== Homo sapiens ACOT8, Acyl-coenzyme A thioesterase 8 (entries 1 to 263 of 526) ==

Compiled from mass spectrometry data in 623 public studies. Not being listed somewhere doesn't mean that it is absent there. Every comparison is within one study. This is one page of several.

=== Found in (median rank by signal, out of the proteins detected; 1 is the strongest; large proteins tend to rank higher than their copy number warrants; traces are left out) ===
- skin fibroblasts	no. 730 of 5700 (3 studies, 400 to 5300)
- LP-1 cells	no. 1100 of 8100 (1 study)
- Flp-In T-REx 293 cells	no. 1100 of 8300 (1 study)
- ReN-derived astrocytes	no. 610 of 2300 (1 study)
- KM12 cells	no. 1200 of 6700 (1 study)
- glioma stem cells	no. 1200 of 7000 (3 studies, 960 to 5900)
- HBLAK cells	no. 750 of 2400 (1 study)
- jejunal enterocytes	no. 1200 of 6200 (1 study)
- MFM223 and MDA-MB-231 cells	no. 1300 of 6900 (1 study)
- prostate tumor orthograft (Homo sapiens with Mus musculus)	no. 940 of 3000 (1 study)
- SW1463 cells	no. 1600 of 8600 (1 study)
- OPM-2 cells	no. 1600 of 8100 (1 study)
- jejunal mucosa	no. 1400 of 6400 (1 study)
- platelets	no. 1200 of 3800 (2 studies, 1000 to 1300)
- bile duct	no. 1300 of 4600 (1 study)
- KM12C cells	no. 1600 of 6800 (1 study)
- blood neutrophils	no. 1200 of 3800 (5 studies, 580 to 2000)
- jejunal enteroids	no. 1600 of 6700 (1 study)
- liver metastasis	no. 1700 of 7000 (1 study)
- NCI-H660 cells	no. 2000 of 9500 (1 study)
- fibroblasts	no. 1400 of 4700 (3 studies, 400 to 3800)
- SK-BR-3 cells	no. 1600 of 5600 (1 study)
- astrocytes	no. 1500 of 4800 (2 studies, 1000 to 2000)
- BE(2)-C cells	no. 1900 of 7400 (1 study)
- occipital artery	no. 1400 of 4200 (1 study)
- D283 Med cells	no. 2200 of 9600 (1 study)
- HMC3 cells	no. 2100 of 8100 (2 studies, 1000 to 3100)
- parietal cortex	no. 1400 of 3700 (1 study)
- sperm	no. 1600 of 4500 (6 studies, 210 to 3000)
- C-28/I2 cells	no. 1500 of 3800 (1 study)
- NCI-H23 cells	no. 1900 of 6100 (2 studies, 1600 to 2100)
- OVCAR-3 cells	no. 2200 of 8700 (2 studies, 1800 to 2700)
- proximal tubular epithelial cells	no. 1900 of 6400 (1 study)
- liver spheroids	no. 1900 of 5900 (1 study)
- KURAMOCHI cells	no. 1800 of 5100 (1 study)
- Calu-3 cells	no. 2200 of 7400 (2 studies, 1900 to 2500)
- colon goblet cells	no. 2100 of 6800 (1 study)
- 2-cell embryo	no. 2000 of 6100 (1 study)
- KM12SM cells	no. 2100 of 6700 (1 study)
- bladder cancer cell lines	no. 1800 of 4900 (1 study)
- C3A cells	no. 1600 of 3400 (1 study)
- substantia nigra	no. 1900 of 5000 (2 studies, 1700 to 2100)
- SU.86.86 cells	no. 2400 of 7900 (1 study)
- RT-112 cells	no. 1400 of 2600 (1 study)
- IMR-90 cells	no. 2300 of 7500 (1 study)
- BT-20 cells	no. 2500 of 8100 (1 study)
- N/TERT-1 keratinocytes	no. 2300 of 6900 (1 study)
- PC-3 cells	no. 2200 of 6600 (8 studies, middle half 2000 to 3000)
- LGG275 astrocytoma cells	no. 2000 of 5300 (1 study)
- lung adenocarcinoma cells	no. 2300 of 7100 (2 studies, 1400 to 3200)
- TT cells	no. 2500 of 8100 (1 study)
- vertebra bone marrow	no. 2100 of 5400 (1 study)
- H1299 cells	no. 2400 of 7300 (3 studies, 1400 to 4400)
- OV231 cells	no. 2400 of 7200 (1 study)
- adrenal gland	no. 2300 of 6300 (3 studies, 1800 to 3700)
- NCI-H929 cells	no. 2600 of 8500 (1 study)
- hepatic stellate cells	no. 2300 of 6400 (1 study)
- valve interstitial cells	no. 2500 of 7600 (1 study)
- U-87 MG cells	no. 2600 of 7900 (2 studies, 1600 to 3500)
- H441 cells	no. 2500 of 7700 (2 studies, 2300 to 2700)
- glioblastoma stem cells	no. 1600 of 2900 (2 studies, 1000 to 2100)
- glioblastoma cells	no. 2300 of 6400 (3 studies, 1700 to 2600)
- 1321N1 cells	no. 3000 of 11000 (1 study)
- Calu-3 cells (Homo sapiens with Severe acute respiratory syndrome coronavirus 2)	no. 2500 of 7400 (4 studies, 1900 to 4100)
- high-grade glioma	no. 2000 of 4600 (1 study)
- MV4-11 cells	no. 2400 of 7000 (4 studies, 1900 to 4200)
- prefrontal cortex	no. 2700 of 8500 (1 study)
- astrocytes (Homo sapiens with Human immunodeficiency virus 1 with Severe acute respiratory syndrome coronavirus 2)	no. 2200 of 5600 (1 study)
- testis	no. 2200 of 5700 (1 study)
- urothelial tumoroids	no. 1800 of 3800 (1 study)
- temporal lobe	no. 1800 of 3800 (1 study)
- HT-29 cells	no. 2800 of 9100 (3 studies, 1200 to 3200)
- monocyte-derived macrophages	no. 2200 of 5800 (4 studies, 1100 to 3300)
- AML blasts	no. 2200 of 5800 (2 studies, 1200 to 3200)
- astrocytes (Homo sapiens with Severe acute respiratory syndrome coronavirus 2)	no. 2200 of 5600 (1 study)
- T-REx-293 cells	no. 2800 of 8900 (1 study)
- primary hepatocytes	no. 2200 of 5400 (2 studies, 2100 to 2300)
- A431 cells	no. 2700 of 7900 (3 studies, 2100 to 5200)
- JJN-3 cells	no. 2800 of 8400 (1 study)
- SW620 cells	no. 2500 of 6800 (3 studies, 2400 to 2800)
- CuFi-5 cells	no. 1800 of 3700 (1 study)
- intestinal organoid monolayers (Homo sapiens with microbial community)	no. 2400 of 6300 (1 study)
- SW480 cells	no. 2600 of 7400 (6 studies, 2000 to 3000)
- iPSC-derived endothelial cells	no. 2500 of 6700 (1 study)
- limbal epithelial stem cells	no. 2000 of 4100 (1 study)
- Huh7 cells (Homo sapiens with SARS coronavirus)	no. 2500 of 6500 (1 study)
- CD8+ CAR-T cells	no. 2500 of 6400 (1 study)
- COR-L24 cells	no. 2900 of 8500 (1 study)
- temporal artery	no. 2000 of 4200 (1 study)
- iPSC-derived astrocytes	no. 2600 of 6800 (4 studies, 1200 to 3300)
- temporal cortex	no. 2200 of 4800 (2 studies, 2100 to 2300)
- HMy2.C1R cells	no. 2700 of 7700 (1 study)
- HPAF-II cells	no. 2200 of 4900 (1 study)
- urothelial tumor cells	no. 1900 of 3700 (1 study)
- organotypic epidermis	no. 2600 of 6700 (1 study)
- NCI-H838 cells	no. 1800 of 3100 (1 study)
- T47D cells	no. 2400 of 5700 (4 studies, 1600 to 2600)
- white matter	no. 2600 of 6900 (1 study)
- germinal vesicle oocytes	no. 2500 of 6000 (1 study)
- GAMG cells	no. 2600 of 7000 (2 studies, 2400 to 2800)
- renal proximal tubular epithelial cells	no. 2800 of 7500 (1 study)
- choroid plexus organoids	no. 2500 of 6300 (1 study)
- SW1710 cells	no. 1600 of 2500 (1 study)
- blood platelets	no. 1900 of 3700 (2 studies, 1700 to 2200)
- monocytes	no. 1700 of 2800 (1 study)
- cardiac fibroblasts	no. 2000 of 3900 (1 study)
- THP-1 cells	no. 2400 of 5600 (12 studies, middle half 2000 to 2800)
- LS1034 cells	no. 2900 of 7900 (1 study)
- trophectoderm-like cells	no. 3000 of 8600 (1 study)
- brain microvascular endothelial cells	no. 2200 of 4500 (4 studies, 1900 to 5200)
- sputum	no. 1700 of 2600 (1 study)
- HL-60 cells	no. 2400 of 5500 (2 studies, 2100 to 2800)
- bone marrow plasma cells	no. 2100 of 3900 (1 study)
- Purkinje cells	no. 1900 of 3400 (1 study)
- left ventricle myocardium	no. 1800 of 2800 (1 study)
- DKFZ-BT66 cells	no. 2500 of 5700 (1 study)
- cerebral organoids	no. 2700 of 6500 (6 studies, 2200 to 3800)
- SF188 cells	no. 1800 of 2800 (1 study)
- HaCaT cells	no. 3100 of 8400 (3 studies, 1300 to 3500)
- CD4+ CAR-T cells	no. 2400 of 5100 (1 study)
- iPSC-derived macrophages	no. 2500 of 5300 (3 studies, 2400 to 2800)
- premotor cortex	no. 2100 of 3700 (1 study)
- renal proximal tubular epithelial cells (Homo sapiens with BK polyomavirus)	no. 2900 of 7500 (1 study)
- NCH82 cells	no. 1700 of 2600 (1 study)
- AC16 cells	no. 2800 of 6500 (2 studies, 2700 to 2800)
- BT-474 cells	no. 2600 of 5800 (4 studies, 2200 to 3500)
- brain	no. 2600 of 5700 (2 studies, 2200 to 3000)
- urothelial cells	no. 3000 of 7500 (1 study)
- urothelial cells (Homo sapiens with BK polyomavirus)	no. 3000 of 7500 (1 study)
- Ishikawa cells	no. 2900 of 6800 (1 study)
- colon organoids	no. 3000 of 7500 (1 study)
- skeletal muscle myotubes	no. 2100 of 3400 (2 studies, 1700 to 2400)
- 22Rv1 cells	no. 2500 of 5200 (5 studies, 1900 to 4500)
- mammary xenograft tumor (Homo sapiens with Mus musculus)	no. 3200 of 8300 (1 study)
- hepatocytes	no. 2400 of 4800 (4 studies, 1900 to 2800)
- NIH:OVCAR-3 cells	no. 2500 of 4900 (1 study)
- adipocytes	no. 2000 of 3000 (1 study)
- NCI-H292 cells	no. 2800 of 6000 (1 study)
- colorectal tumor	no. 3200 of 8000 (2 studies, 2400 to 4000)
- LM2 cells	no. 3000 of 7100 (1 study)
- liver	no. 2500 of 4900 (14 studies, middle half 1900 to 3000)
- PSN1 cells	no. 3400 of 8900 (1 study)
- induced hepatocytes	no. 2800 of 5900 (1 study)
- gastric cancer cell lines	no. 3100 of 7500 (1 study)
- Flp-In 293 cells	no. 3200 of 7700 (1 study)
- A549 cells (Homo sapiens with Influenza A virus)	no. 3400 of 8600 (3 studies, 3000 to 6100)
- cerebral cortex	no. 2700 of 5600 (3 studies, 2700 to 2800)
- kidney	no. 2500 of 4500 (3 studies, 2200 to 2700)
- lymphoma cell lines	no. 3500 of 9100 (1 study)
- MEG-01 cells	no. 3200 of 7300 (2 studies, 1800 to 4600)
- SCC61 cells	no. 2100 of 3300 (1 study)
- monocytes (Homo sapiens with Zika virus)	no. 2000 of 2800 (1 study)
- OCI-AML3 cells	no. 2700 of 5200 (2 studies, 1300 to 4000)
- hepatocyte spheroids	no. 2100 of 3100 (2 studies, 2000 to 2200)
- dermal fibroblasts	no. 2800 of 5800 (6 studies, 2400 to 3700)
- MDA-MB-231 cells	no. 2900 of 5900 (17 studies, middle half 1900 to 3900)
- perirhinal cortex	no. 2600 of 4900 (1 study)
- DU145 cells	no. 2900 of 6200 (2 studies, 2500 to 3400)
- chronic lymphocytic leukemia cells	no. 2400 of 4000 (2 studies, 2100 to 2700)
- Huh7 cells (Homo sapiens with MERS coronavirus)	no. 3100 of 6900 (1 study)
- VCaP cells	no. 3000 of 6300 (2 studies, 2300 to 3700)
- OVSAHO cells	no. 2700 of 5000 (1 study)
- HepG2 cells	no. 3300 of 7400 (14 studies, middle half 2300 to 3700)
- PEO1 cells	no. 3000 of 6300 (1 study)
- SaOS-2 cells	no. 3200 of 7000 (1 study)
- SK-MEL-28 cells	no. 4000 of 11000 (1 study)
- enteroids	no. 3000 of 6300 (1 study)
- HSC-6 cells	no. 2200 of 3200 (1 study)
- cortical organoids	no. 2700 of 4900 (3 studies, 2400 to 3400)
- MDA-MB-231-LM2 cells	no. 2900 of 5600 (1 study)
- Huh7 cells (Homo sapiens with Severe acute respiratory syndrome coronavirus 2)	no. 3300 of 7600 (1 study)
- patient-derived glioblastoma cells	no. 2400 of 4100 (1 study)
- AsPC-1 cells	no. 3100 of 6700 (1 study)
- blood outgrowth endothelial cells	no. 3500 of 8300 (1 study)
- T cells	no. 2800 of 5300 (2 studies, 2600 to 3000)
- T-ALL cells	no. 3300 of 7500 (1 study)
- neutrophils	no. 2700 of 5000 (1 study)
- MCF-7 cells	no. 3100 of 6500 (18 studies, middle half 2700 to 3800)
- prostate cancer cells	no. 3800 of 9600 (1 study)
- AML cells	no. 3100 of 6300 (2 studies, 2500 to 3600)
- HEK293A cells	no. 2500 of 4400 (1 study)
- SNU-423 cells	no. 3100 of 6600 (1 study)
- THP-1 cells (Homo sapiens with Semliki Forest virus)	no. 2700 of 4900 (1 study)
- CD4+ T cells	no. 3400 of 7700 (2 studies, 1700 to 5100)
- iPSC-derived neurons	no. 3400 of 7500 (4 studies, 1800 to 5100)
- RD cells	no. 3400 of 7700 (2 studies, 3000 to 3800)
- Kasumi-1 cells	no. 2800 of 5200 (2 studies, 1600 to 4000)
- LNCaP cells	no. 3100 of 6400 (4 studies, 2700 to 4200)
- melanoma cells	no. 3400 of 7400 (1 study)
- entorhinal cortex	no. 2700 of 4800 (1 study)
- luminal progenitor cells	no. 3000 of 5800 (1 study)
- THP-1 macrophages	no. 2900 of 5500 (5 studies, 1400 to 3200)
- intestinal epithelial cell monolayers	no. 2900 of 5500 (1 study)
- CA1 region of hippocampus	no. 2900 of 5300 (1 study)
- pancreatic duct-like organoids	no. 2500 of 3900 (1 study)
- brainstem	no. 2500 of 4000 (1 study)
- skin organoid epidermis	no. 3300 of 7100 (1 study)
- HEL cells	no. 2900 of 5500 (1 study)
- prostate cancer organoids	no. 3300 of 7100 (1 study)
- esophagus	no. 3100 of 5900 (2 studies, 2200 to 3900)
- induced pluripotent stem cells	no. 3500 of 7800 (13 studies, middle half 3300 to 4600)
- A375 cells	no. 3500 of 8000 (5 studies, 2200 to 5300)
- peripheral blood AML blasts	no. 3000 of 5500 (1 study)
- dermal lymphatic endothelial cells	no. 2700 of 4600 (1 study)
- Hs 578T cells	no. 3000 of 5800 (1 study)
- BT-549 cells	no. 3300 of 7000 (3 studies, 2700 to 3900)
- EA.hy926 cells	no. 3600 of 7900 (2 studies, 3500 to 3600)
- cultured adipocytes	no. 3100 of 6000 (1 study)
- embryonic stem cells	no. 3400 of 7200 (3 studies, 3100 to 5300)
- breast tumor	no. 2600 of 4100 (1 study)
- head and neck squamous cell carcinoma tumor	no. 3900 of 9200 (1 study)
- U251 cells	no. 3000 of 5400 (3 studies, 2400 to 3500)
- kidney tubulointerstitium	no. 3300 of 6800 (1 study)
- granulosa cells	no. 2700 of 4600 (3 studies, 2000 to 3300)
- Huh7 cells	no. 3500 of 7500 (8 studies, middle half 3200 to 3700)
- SiHa cells (Homo sapiens with Human papillomavirus type 16)	no. 2500 of 3900 (1 study)
- cervical squamous cell carcinoma cells	no. 3200 of 6300 (1 study)
- peripheral blood leukemia cells	no. 3100 of 5600 (3 studies, 2800 to 3100)
- HEK293T cells	no. 3400 of 7000 (20 studies, middle half 3000 to 3800)
- KM12L4a cells	no. 3100 of 5600 (1 study)
- peripheral blood mononuclear cells	no. 3200 of 6300 (3 studies, 2000 to 3600)
- kidney tubules	no. 2900 of 5000 (1 study)
- rectal cancer	no. 2600 of 4000 (1 study)
- Capan-2 cells	no. 2900 of 4900 (1 study)
- MM.1S cells	no. 3300 of 6400 (6 studies, 2400 to 4200)
- iPSC-derived midbrain dopaminergic neurons	no. 3400 of 6800 (2 studies, 2400 to 4400)
- EBC-1 cells	no. 3500 of 7100 (1 study)
- NCI-H1568 cells	no. 3500 of 7200 (1 study)
- HSMM-C3 cells	no. 2700 of 4100 (1 study)
- LX-2 cells	no. 3500 of 7300 (2 studies, 2900 to 4200)
- aortic endothelial cells	no. 3800 of 8600 (1 study)
- skin-derived mast cells	no. 2700 of 4100 (1 study)
- OECM-1 cells	no. 3400 of 6700 (1 study)
- induced neurons	no. 3600 of 7600 (3 studies, 2700 to 4200)
- hESC-derived organoids	no. 3500 of 7200 (1 study)
- SH-SY5Y cells	no. 3700 of 8000 (6 studies, 2600 to 5200)
- cardiac endothelial cells	no. 3800 of 8400 (1 study)
- HFFF2 cells	no. 3400 of 6700 (1 study)
- metastatic pancreatic ductal adenocarcinoma tumor	no. 3500 of 7000 (1 study)
- TIG-3 cells	no. 3400 of 6700 (1 study)
- HEK293 cells	no. 3500 of 7200 (25 studies, middle half 3000 to 4000)
- RH36 cells	no. 2700 of 4300 (1 study)
- MIA PaCa-2 cells	no. 3500 of 6800 (5 studies, 970 to 4300)
- epidermis of skin equivalent	no. 2600 of 3700 (1 study)
- liver endothelial cells	no. 3900 of 8400 (1 study)
- DKFZ-BT40 cells	no. 3200 of 5600 (1 study)
- N/TERT keratinocytes	no. 2900 of 4700 (1 study)
- Jurkat cells	no. 3700 of 7500 (9 studies, middle half 3000 to 4000)
- DLD-1 cells	no. 4000 of 8900 (3 studies, 3300 to 5400)
- keratinocytes	no. 2800 of 4200 (2 studies, 2600 to 2900)
- 451Lu cells	no. 2700 of 4000 (1 study)
- MCF10A cells	no. 3600 of 7200 (5 studies, 2100 to 4800)
- SK-N-BE(2) cells	no. 3500 of 6800 (2 studies, 3000 to 4000)
- leukemic stem/progenitor cells	no. 3800 of 7800 (1 study)
- cultured cancer cells	no. 3900 of 8300 (1 study)
- Caco-2 cells (Homo sapiens with Severe acute respiratory syndrome coronavirus 2)	no. 3300 of 5900 (2 studies, 3200 to 3500)
- cardiac organoids	no. 3500 of 6600 (1 study)
- pancreatic stellate cells	no. 2800 of 4200 (1 study)
- pancreatic cancer cells	no. 3600 of 7000 (2 studies, 3400 to 3900)
- KYSE-270 cells	no. 3900 of 8300 (1 study)
- SUM159PT cells	no. 3400 of 6000 (2 studies, 3300 to 3500)
- iPSC-derived dopaminergic neurons	no. 4100 of 8800 (1 study)
- pelvis bone marrow	no. 3200 of 5500 (1 study)